Title: Homo sapiens PPIAL4H Peptidyl-prolyl cis-trans isomerase A-like 4H [A0A075B767]

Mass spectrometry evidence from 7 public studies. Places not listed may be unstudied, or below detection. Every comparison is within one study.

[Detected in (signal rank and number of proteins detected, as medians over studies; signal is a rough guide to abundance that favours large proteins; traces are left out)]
  semen | rank 170 of 1800 (1 study)
  seminal plasma | rank 140 of 780 (1 study)
  CD4+CCR6+ T cells | rank 1700 of 5000 (1 study)
  spleen | rank 1600 of 3200 (1 study)
  THP-1 cells | rank 3500 of 7100 (1 study)

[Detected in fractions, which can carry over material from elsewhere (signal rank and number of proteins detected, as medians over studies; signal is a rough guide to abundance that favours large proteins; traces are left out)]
  brain white matter, myelin | rank 320 of 4600 (1 study)
  lung, extracellular vesicles | rank 430 of 1800 (1 study)

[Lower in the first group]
  human HEK293 wild-type cells; hypoxia (1% O2, 1 week) vs normoxia (21% O2): 2.1x (n=3)